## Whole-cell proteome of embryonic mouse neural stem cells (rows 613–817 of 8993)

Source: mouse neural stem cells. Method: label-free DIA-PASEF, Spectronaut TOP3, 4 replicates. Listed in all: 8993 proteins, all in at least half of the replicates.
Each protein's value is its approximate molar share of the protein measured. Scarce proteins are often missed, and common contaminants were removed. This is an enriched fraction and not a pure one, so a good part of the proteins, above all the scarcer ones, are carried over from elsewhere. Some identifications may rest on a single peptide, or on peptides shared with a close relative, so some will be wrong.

Ppp1cc (Serine/threonine-protein phosphatase PP1-gamma catalytic subunit) [P63087]: 0.033%, annotated in: cytoplasm and nucleus; Eif5 (Eukaryotic translation initiation factor 5) [P59325]: 0.033%, annotated in: cytoplasm; Prdx3 (Thioredoxin-dependent peroxide reductase, mitochondrial) [P20108]: 0.033%, annotated in: mitochondrion and cytoplasm; Psmd11 (26S proteasome non-ATPase regulatory subunit 11) [Q8BG32]: 0.033%; Bcat1 (Branched-chain-amino-acid aminotransferase, cytosolic) [P24288]: 0.033%, annotated in: cytoplasm; Rfc3 (Replication factor C subunit 3) [Q8R323]: 0.033%, annotated in: nucleus; Srsf10 (Serine/arginine-rich splicing factor 10) [Q9R0U0]: 0.033%, annotated in: nucleus; Ube2i (SUMO-conjugating enzyme UBC9) [P63280]: 0.033%, annotated in: nucleus and cytoplasm; Psmb2 (Proteasome subunit beta type-2) [Q9R1P3]: 0.033%, annotated in: cytoplasm and nucleus; Cab39 (Calcium-binding protein 39) [Q06138]: 0.033%, annotated in: cytoplasm; Cops3 (COP9 signalosome complex subunit 3) [O88543]: 0.033%, annotated in: cytoplasm and nucleus; Ube2n (Ubiquitin-conjugating enzyme E2 N) [P61089]: 0.033%, annotated in: nucleus and cytoplasm; Cxadr (Coxsackievirus and adenovirus receptor homolog) [P97792]: 0.033%, annotated in: cell membrane and basolateral cell membrane; Ppa1 (Inorganic pyrophosphatase) [Q9D819]: 0.033%, annotated in: cytoplasm; Eloc (Elongin-C) [P83940]: 0.032%, annotated in: nucleus; Psmd4 (26S proteasome non-ATPase regulatory subunit 4) [O35226]: 0.032%; Chd4 (Chromodomain-helicase-DNA-binding protein 4) [Q6PDQ2]: 0.032%, annotated in: nucleus and cytoplasm; Bag6 (Large proline-rich protein BAG6) [Q9Z1R2]: 0.032%, annotated in: cytoplasm and cytosol; Abce1 (ATP-binding cassette sub-family E member 1) [P61222]: 0.032%, annotated in: cytoplasm and mitochondrion; Srrm2 (Serine/arginine repetitive matrix protein 2) [Q8BTI8]: 0.032%, annotated in: nucleus; Farsa (Phenylalanine--tRNA ligase alpha subunit) [Q8C0C7]: 0.032%, annotated in: cytoplasm; Rpl22l1 (Ribosomal protein eL22-like 1) [Q9D7S7]: 0.032%; Tmx1 (Thioredoxin-related transmembrane protein 1) [Q8VBT0]: 0.032%, annotated in: endoplasmic reticulum and mitochondrion; Aars1 (Alanine--tRNA ligase, cytoplasmic) [Q8BGQ7]: 0.032%, annotated in: cytoplasm and nucleus; Qars1 (Glutamine--tRNA ligase) [Q8BML9]: 0.032%, annotated in: cytoplasm and cytosol.
Fabp5 (Fatty acid-binding protein 5) [Q05816]: 0.032%, annotated in: cytoplasm and nucleus; Rps27a (Ubiquitin-ribosomal protein eS31 fusion protein) [P62983]: 0.032%, annotated in: cytoplasm and nucleus; Ptk7 (Inactive tyrosine-protein kinase 7) [Q8BKG3]: 0.032%, annotated in: membrane and cell junction; Hadhb (Trifunctional enzyme subunit beta, mitochondrial) [Q99JY0]: 0.032%, annotated in: mitochondrion and endoplasmic reticulum; Cand2 (Cullin-associated NEDD8-dissociated protein 2) [Q6ZQ73]: 0.032%, annotated in: nucleus; Strap (Serine-threonine kinase receptor-associated protein) [Q9Z1Z2]: 0.032%, annotated in: cytoplasm and nucleus; Ctps1 (CTP synthase 1) [P70698]: 0.032%, annotated in: cytoplasm and cytosol; Ccar1 (Cell division cycle and apoptosis regulator protein 1) [Q8CH18]: 0.032%, annotated in: cytoplasm and perinuclear region; Copb1 (Coatomer subunit beta) [Q9JIF7]: 0.032%, annotated in: cytoplasm and Golgi; Arcn1 (Coatomer subunit delta) [Q5XJY5]: 0.032%, annotated in: cytoplasm and Golgi; Arglu1 (Arginine and glutamate-rich protein 1) [Q3UL36]: 0.032%, annotated in: nucleus and chromosome; Dync1li2 (Cytoplasmic dynein 1 light intermediate chain 2) [Q6PDL0]: 0.032%, annotated in: cytoplasm and cytoskeleton; Copa (Coatomer subunit alpha) [Q8CIE6]: 0.032%, annotated in: cytoplasm and Golgi; Ddx21 (Nucleolar RNA helicase 2) [Q9JIK5]: 0.032%, annotated in: nucleus and nucleolus; Psme1 (Proteasome activator complex subunit 1) [P97371]: 0.032%; Fbl (rRNA 2'-O-methyltransferase fibrillarin) [P35550]: 0.032%, annotated in: nucleus and nucleolus; Hspa14 (Heat shock 70 kDa protein 14) [Q99M31]: 0.032%, annotated in: cytoplasm and cytosol; Ahcyl2 (Putative adenosylhomocysteinase 3) [Q68FL4]: 0.031%, annotated in: cytoplasm and microsome; Otub1 (Ubiquitin thioesterase OTUB1) [Q7TQI3]: 0.031%, annotated in: cytoplasm; Bzw2 (eIF5-mimic protein 1) [Q91VK1]: 0.031%, annotated in: cytoplasm; Smc2 (Structural maintenance of chromosomes protein 2) [Q8CG48]: 0.031%, annotated in: nucleus and cytoplasm; Dnajc7 (DnaJ homolog subfamily C member 7) [Q9QYI3]: 0.031%, annotated in: cytoplasm and nucleus; Xpo5 (Exportin-5) [Q924C1]: 0.031%, annotated in: nucleus and cytoplasm; Pcbp4 (Poly(rC)-binding protein 4) [P57724]: 0.031%, annotated in: cytoplasm; Rab18 (Ras-related protein Rab-18) [P35293]: 0.031%, annotated in: endoplasmic reticulum and Golgi.
Capza1 (F-actin-capping protein subunit alpha-1) [P47753]: 0.031%, annotated in: cytoplasm and cytoskeleton; Psmb6 (Proteasome subunit beta type-6) [Q60692]: 0.031%, annotated in: cytoplasm and nucleus; Cdk2 (Cyclin-dependent kinase 2) [P97377]: 0.031%, annotated in: cytoplasm and cytoskeleton; Lars1 (Leucine--tRNA ligase, cytoplasmic) [Q8BMJ2]: 0.031%, annotated in: cytoplasm; Pgrmc1 (Membrane-associated progesterone receptor component 1) [O55022]: 0.031%, annotated in: microsome membrane and endoplasmic reticulum; Sdhb (Succinate dehydrogenase [ubiquinone] iron-sulfur subunit, mitochondrial) [Q9CQA3]: 0.031%, annotated in: mitochondrion; Pcnp (PEST proteolytic signal-containing nuclear protein) [Q6P8I4]: 0.031%, annotated in: nucleus; Actn4 (Alpha-actinin-4) [P57780]: 0.031%, annotated in: nucleus and cytoplasm; Gnao1 (Guanine nucleotide-binding protein G(o) subunit alpha) [P18872]: 0.031%, annotated in: cell membrane and membrane; Prps1 (Ribose-phosphate pyrophosphokinase 1) [Q9D7G0]: 0.03%; Stoml2 (Stomatin-like protein 2, mitochondrial) [Q99JB2]: 0.03%, annotated in: cell membrane and mitochondrion; Nolc1 (Nucleolar and coiled-body phosphoprotein 1) [E9Q5C9]: 0.03%, annotated in: nucleus and nucleolus; Prep (Prolyl endopeptidase) [Q9QUR6]: 0.03%, annotated in: cytoplasm; Wars1 (Tryptophan--tRNA ligase, cytoplasmic) [P32921]: 0.03%, annotated in: cytoplasm; Psme3 (Proteasome activator complex subunit 3) [P61290]: 0.03%, annotated in: nucleus and cytoplasm; Cops2 (COP9 signalosome complex subunit 2) [P61202]: 0.03%, annotated in: cytoplasm and nucleus; Luc7l2 (Putative RNA-binding protein Luc7-like 2) [Q7TNC4]: 0.03%, annotated in: nucleus and nucleoplasm; Hp1bp3 (Heterochromatin protein 1-binding protein 3) [Q3TEA8]: 0.03%, annotated in: nucleus and chromosome; Snw1 (SNW domain-containing protein 1) [Q9CSN1]: 0.03%, annotated in: nucleus; Btf3 (Transcription factor BTF3) [Q64152]: 0.03%, annotated in: cytoplasm and nucleus; Ddx39a (ATP-dependent RNA helicase DDX39A) [Q8VDW0]: 0.03%, annotated in: nucleus and cytoplasm; Dnajc8 (DnaJ homolog subfamily C member 8) [Q6NZB0]: 0.03%, annotated in: nucleus; Dnm1l (Dynamin-1-like protein) [Q8K1M6]: 0.03%, annotated in: cytoplasm and cytosol; Sec11a (Signal peptidase complex catalytic subunit SEC11A) [Q9R0P6]: 0.03%, annotated in: endoplasmic reticulum; Kpna3 (Importin subunit alpha-4) [O35344]: 0.03%, annotated in: cytoplasm and nucleus.
Spag5 (Sperm-associated antigen 5) [Q7TME2]: 0.029%, annotated in: cytoplasm and cytoskeleton; Etfa (Electron transfer flavoprotein subunit alpha, mitochondrial) [Q99LC5]: 0.029%, annotated in: mitochondrion; Eif4e (Eukaryotic translation initiation factor 4E) [P63073]: 0.029%, annotated in: cytoplasm and p-body; Sar1a (Small COPII coat GTPase SAR1A) [P36536]: 0.029%, annotated in: endoplasmic reticulum and Golgi; Cycs (Cytochrome c, somatic) [P62897]: 0.029%, annotated in: mitochondrion; Gpr89 (Golgi pH regulator) [Q8BS95]: 0.029%, annotated in: Golgi; Atxn2l (Ataxin-2-like protein) [Q7TQH0]: 0.029%, annotated in: membrane and cytoplasm; Slc3a2 (Amino acid transporter heavy chain SLC3A2) [P10852]: 0.029%, annotated in: apical cell membrane and cell membrane; Pdcd5 (Programmed cell death protein 5) [P56812]: 0.029%; Actr1a (Alpha-centractin) [P61164]: 0.029%, annotated in: cytoplasm and cytoskeleton; Oxsr1 (Serine/threonine-protein kinase OSR1) [Q6P9R2]: 0.029%, annotated in: cytoplasm; Rap1a (Ras-related protein Rap-1A) [P62835]: 0.029%, annotated in: cell membrane and cell junction; Add1 (Alpha-adducin) [Q9QYC0]: 0.029%, annotated in: cytoplasm and cytoskeleton; Psmb4 (Proteasome subunit beta type-4) [P99026]: 0.029%, annotated in: cytoplasm and nucleus; Gnb1 (Guanine nucleotide-binding protein G(I)/G(S)/G(T) subunit beta-1) [P62874]: 0.029%; Ube2l3 (Ubiquitin-conjugating enzyme E2 L3) [P68037]: 0.029%, annotated in: nucleus and cytoplasm; Tpp2 (Tripeptidyl-peptidase 2) [Q64514]: 0.029%, annotated in: cytoplasm and nucleus; Cyb5r3 (NADH-cytochrome b5 reductase 3) [Q9DCN2]: 0.029%, annotated in: endoplasmic reticulum and mitochondrion; Edc4 (Enhancer of mRNA-decapping protein 4) [Q3UJB9]: 0.029%, annotated in: cytoplasm and p-body; Top1 (DNA topoisomerase 1) [Q04750]: 0.029%, annotated in: nucleus and nucleolus; Cfl2 (Cofilin-2) [P45591]: 0.029%, annotated in: nucleus and cytoplasm; Rbx1 (E3 ubiquitin-protein ligase RBX1) [P62878]: 0.029%, annotated in: cytoplasm and nucleus; Ap2s1 (AP-2 complex subunit sigma) [P62743]: 0.029%, annotated in: cell membrane and membrane; Kif5c (Kinesin heavy chain isoform 5C) [P28738]: 0.029%, annotated in: cytoplasm and cytoskeleton; Hdlbp (Vigilin) [Q8VDJ3]: 0.029%, annotated in: cytoplasm and nucleus.
Ipo9 (Importin-9) [Q91YE6]: 0.029%, annotated in: cytoplasm and nucleus; Atp5f1d (ATP synthase F(1) complex subunit delta, mitochondrial) [Q9D3D9]: 0.029%, annotated in: mitochondrion; Psmd6 (26S proteasome non-ATPase regulatory subunit 6) [Q99JI4]: 0.029%; Paip1 (Polyadenylate-binding protein-interacting protein 1) [Q8VE62]: 0.029%, annotated in: cytoplasm; Slc2a1 (Solute carrier family 2, facilitated glucose transporter member 1) [P17809]: 0.029%, annotated in: cell membrane and photoreceptor inner segment; Gps1 (COP9 signalosome complex subunit 1) [Q99LD4]: 0.028%, annotated in: cytoplasm and nucleus; Snrpg (Small nuclear ribonucleoprotein G) [P62309]: 0.028%, annotated in: cytoplasm and cytosol; Nutf2 (Nuclear transport factor 2) [P61971]: 0.028%, annotated in: cytoplasm and cytosol; Abcf2 (ATP-binding cassette sub-family F member 2) [Q99LE6]: 0.028%; Fdps (Farnesyl pyrophosphate synthase) [Q920E5]: 0.028%, annotated in: cytoplasm; Usp10 (Ubiquitin carboxyl-terminal hydrolase 10) [P52479]: 0.028%, annotated in: cytoplasm and nucleus; Ssrp1 (FACT complex subunit SSRP1) [Q08943]: 0.028%, annotated in: nucleus and chromosome; Rtn3 (Reticulon-3) [Q9ES97]: 0.028%, annotated in: endoplasmic reticulum and Golgi; Capza2 (F-actin-capping protein subunit alpha-2) [P47754]: 0.028%; Prpf31 (U4/U6 small nuclear ribonucleoprotein Prp31) [Q8CCF0]: 0.028%, annotated in: nucleus and cajal body; Eif6 (Eukaryotic translation initiation factor 6) [O55135]: 0.028%, annotated in: cytoplasm and nucleus; Arpc1a (Actin-related protein 2/3 complex subunit 1A) [Q9R0Q6]: 0.028%, annotated in: cytoplasm and cytoskeleton; Cat (Catalase) [P24270]: 0.028%, annotated in: peroxisome; Xrn2 (5'-3' exoribonuclease 2) [Q9DBR1]: 0.028%, annotated in: nucleus and nucleolus; Tango2 (Transport and Golgi organization 2 homolog) [P54797]: 0.028%, annotated in: cytoplasm and mitochondrion; Psmd13 (26S proteasome non-ATPase regulatory subunit 13) [Q9WVJ2]: 0.028%; Myo1b (Unconventional myosin-Ib) [P46735]: 0.028%; Ctnnb1 (Catenin beta-1) [Q02248]: 0.028%, annotated in: cytoplasm and nucleus; Ubqln1 (Ubiquilin-1) [Q8R317]: 0.028%, annotated in: nucleus and cytoplasm; Tpr (Nucleoprotein TPR) [F6ZDS4]: 0.027%, annotated in: nucleus and nuclear pore complex.
Rprd1b (Regulation of nuclear pre-mRNA domain-containing protein 1B) [Q9CSU0]: 0.027%, annotated in: nucleus; Mrto4 (mRNA turnover protein 4 homolog) [Q9D0I8]: 0.027%, annotated in: nucleus and nucleolus; Mrpl12 (Large ribosomal subunit protein bL12m) [Q9DB15]: 0.027%, annotated in: mitochondrion; Ckap5 (Cytoskeleton-associated protein 5) [A2AGT5]: 0.027%, annotated in: cytoplasm and cytoskeleton; Ttn (Titin) [A2ASS6]: 0.027%, annotated in: cytoplasm and nucleus; Crip2 (Cysteine-rich protein 2) [Q9DCT8]: 0.027%; Trap1 (Heat shock protein 75 kDa, mitochondrial) [Q9CQN1]: 0.027%, annotated in: mitochondrion; Sucla2 (Succinate--CoA ligase [ADP-forming] subunit beta, mitochondrial) [Q9Z2I9]: 0.027%, annotated in: mitochondrion; Pold1 (DNA polymerase delta catalytic subunit) [P52431]: 0.027%, annotated in: nucleus; Arfgap2 (ADP-ribosylation factor GTPase-activating protein 2) [Q99K28]: 0.027%, annotated in: cytoplasm and Golgi; Dek (Protein DEK) [Q7TNV0]: 0.027%, annotated in: nucleus; Dnpep (Aspartyl aminopeptidase) [Q9Z2W0]: 0.027%, annotated in: cytoplasm; Ndufs1 (NADH-ubiquinone oxidoreductase 75 kDa subunit, mitochondrial) [Q91VD9]: 0.027%, annotated in: mitochondrion; Rcn1 (Reticulocalbin-1) [Q05186]: 0.027%, annotated in: endoplasmic reticulum; Ddx19a (ATP-dependent RNA helicase DDX19A) [Q61655]: 0.027%, annotated in: cytoplasm and nucleus; Rpl37a (Large ribosomal subunit protein eL43) [P61514]: 0.027%, annotated in: cytoplasm; Got1 (Aspartate aminotransferase, cytoplasmic) [P05201]: 0.027%, annotated in: cytoplasm; Vbp1 (Prefoldin subunit 3) [P61759]: 0.027%, annotated in: cytoplasm and nucleus; Cox7c (Cytochrome c oxidase subunit 7C, mitochondrial) [P17665]: 0.027%, annotated in: mitochondrion; Fh (Fumarate hydratase, mitochondrial) [P97807]: 0.027%, annotated in: mitochondrion and cytoplasm; Cndp2 (Cytosolic non-specific dipeptidase) [Q9D1A2]: 0.027%, annotated in: cytoplasm; Ctbp1 (C-terminal-binding protein 1) [O88712]: 0.027%, annotated in: cytoplasm and nucleus; Ythdf2 (YTH domain-containing family protein 2) [Q91YT7]: 0.027%, annotated in: cytoplasm and cytosol; Rps28 (Small ribosomal subunit protein eS28) [P62858]: 0.027%, annotated in: cytoplasm and cytosol; Rbm17 (Splicing factor 45) [Q8JZX4]: 0.027%, annotated in: nucleus.
Aaas (Aladin) [P58742]: 0.027%, annotated in: nucleus and nuclear pore complex; Ddx42 (ATP-dependent RNA helicase DDX42) [Q810A7]: 0.027%, annotated in: cytoplasm and nucleus; Yars1 (Tyrosine--tRNA ligase, cytoplasmic) [Q91WQ3]: 0.027%, annotated in: cytoplasm and nucleus; Ezr (Ezrin) [P26040]: 0.027%, annotated in: apical cell membrane and cell projection; Wdr1 (WD repeat-containing protein 1) [O88342]: 0.027%, annotated in: cytoplasm and cytoskeleton; Sepsecs (O-phosphoseryl-tRNA(Sec) selenium transferase) [Q6P6M7]: 0.027%, annotated in: cytoplasm; Srsf4 (Serine/arginine-rich splicing factor 4) [Q8VE97]: 0.027%, annotated in: nucleus; Prpf8 (Pre-mRNA-processing-splicing factor 8) [Q99PV0]: 0.026%, annotated in: nucleus; Cbr1 (Carbonyl reductase [NADPH] 1) [P48758]: 0.026%, annotated in: cytoplasm; Sfr1 (Swi5-dependent recombination DNA repair protein 1 homolog) [Q8BP27]: 0.026%, annotated in: nucleus; Smap (Small acidic protein) [Q9R0P4]: 0.026%; Rfc2 (Replication factor C subunit 2) [Q9WUK4]: 0.026%, annotated in: nucleus; Gtpbp1 (GTP-binding protein 1) [O08582]: 0.026%, annotated in: cytoplasm; Ufd1 (Ubiquitin recognition factor in ER-associated degradation protein 1) [P70362]: 0.026%, annotated in: nucleus and cytoplasm; Dcakd (Dephospho-CoA kinase domain-containing protein) [Q8BHC4]: 0.026%; Rac1 (Ras-related C3 botulinum toxin substrate 1) [P63001]: 0.026%, annotated in: cell membrane and melanosome; Raver1 (Ribonucleoprotein PTB-binding 1) [Q9CW46]: 0.026%, annotated in: nucleus and cytoplasm; Rbbp7 (Histone-binding protein RBBP7) [Q60973]: 0.026%, annotated in: nucleus; Sf3a3 (Splicing factor 3A subunit 3) [Q9D554]: 0.026%, annotated in: nucleus; Gna11 (Guanine nucleotide-binding protein subunit alpha-11) [P21278]: 0.026%, annotated in: cell membrane and cytoplasm; Dpy30 (Protein dpy-30 homolog) [Q99LT0]: 0.026%, annotated in: nucleus and Golgi; Rab1a (Ras-related protein Rab-1A) [P62821]: 0.026%, annotated in: Golgi and endoplasmic reticulum; Supt16h (FACT complex subunit SPT16) [Q920B9]: 0.026%, annotated in: nucleus and chromosome; Gsk3b (Glycogen synthase kinase-3 beta) [Q9WV60]: 0.026%, annotated in: cytoplasm and nucleus; Srp54 (Signal recognition particle subunit SRP54) [P14576]: 0.026%, annotated in: nucleus and cytoplasm.
Ybx3 (Y-box-binding protein 3) [Q9JKB3]: 0.026%, annotated in: cytoplasm and nucleus; Pfas (Phosphoribosylformylglycinamidine synthase) [Q5SUR0]: 0.025%, annotated in: cytoplasm; Idh3a (Isocitrate dehydrogenase [NAD] subunit alpha, mitochondrial) [Q9D6R2]: 0.025%, annotated in: mitochondrion; Hdgfl2 (Hepatoma-derived growth factor-related protein 2) [Q3UMU9]: 0.025%, annotated in: cytoplasm and nucleus; Cox6b1 (Cytochrome c oxidase subunit 6B1) [P56391]: 0.025%, annotated in: mitochondrion; Ist1 (IST1 homolog) [Q9CX00]: 0.025%, annotated in: cytoplasmic vesicle and cytoplasm; Lta4h (Leukotriene A-4 hydrolase) [P24527]: 0.025%, annotated in: cytoplasm; Mlec (Malectin) [Q6ZQI3]: 0.025%, annotated in: endoplasmic reticulum; Cnot1 (CCR4-NOT transcription complex subunit 1) [Q6ZQ08]: 0.025%, annotated in: cytoplasm and p-body; Rbm25 (RNA-binding protein 25) [B2RY56]: 0.025%, annotated in: nucleus and cytoplasm; Eprs1 (Bifunctional glutamate/proline--tRNA ligase) [Q8CGC7]: 0.025%, annotated in: cytoplasm and cytosol; Rab11b (Ras-related protein Rab-11B) [P46638]: 0.025%, annotated in: recycling endosome membrane and cytoplasmic vesicle; Gmfb (Glia maturation factor beta) [Q9CQI3]: 0.025%; Ppp2r2a (Serine/threonine-protein phosphatase 2A 55 kDa regulatory subunit B alpha isoform) [Q6P1F6]: 0.025%; Atp6v1b2 (V-type proton ATPase subunit B, brain isoform) [P62814]: 0.025%, annotated in: apical cell membrane and melanosome; Hnrnpll (Heterogeneous nuclear ribonucleoprotein L-like) [Q921F4]: 0.025%; Por (NADPH--cytochrome P450 reductase) [P37040]: 0.025%, annotated in: endoplasmic reticulum; Hnrnpul1 (Heterogeneous nuclear ribonucleoprotein U-like protein 1) [Q8VDM6]: 0.025%, annotated in: nucleus; Copb2 (Coatomer subunit beta') [O55029]: 0.025%, annotated in: cytoplasm and cytosol; Rab5c (Ras-related protein Rab-5C) [P35278]: 0.025%, annotated in: cell membrane and early endosome membrane; Ubap2l (Ubiquitin-associated protein 2-like) [Q80X50]: 0.025%, annotated in: nucleus and chromosome; Oxct1 (Succinyl-CoA:3-ketoacid coenzyme A transferase 1, mitochondrial) [Q9D0K2]: 0.025%, annotated in: mitochondrion; Atp5mg (ATP synthase F(0) complex subunit g, mitochondrial) [Q9CPQ8]: 0.025%, annotated in: mitochondrion; Csnk2b (Casein kinase II subunit beta) [P67871]: 0.025%, annotated in: nucleus; Hadha (Trifunctional enzyme subunit alpha, mitochondrial) [Q8BMS1]: 0.025%, annotated in: mitochondrion.
Immt (MICOS complex subunit Mic60) [Q8CAQ8]: 0.025%, annotated in: mitochondrion; Tsg101 (Tumor susceptibility gene 101 protein) [Q61187]: 0.024%, annotated in: cytoplasm and early endosome membrane; Prrc2c (Protein PRRC2C) [Q3TLH4]: 0.024%, annotated in: cytoplasm and stress granule; Clasp1 (CLIP-associating protein 1) [Q80TV8]: 0.024%, annotated in: cytoplasm and cytoskeleton; Lrrc47 (Leucine-rich repeat-containing protein 47) [Q505F5]: 0.024%.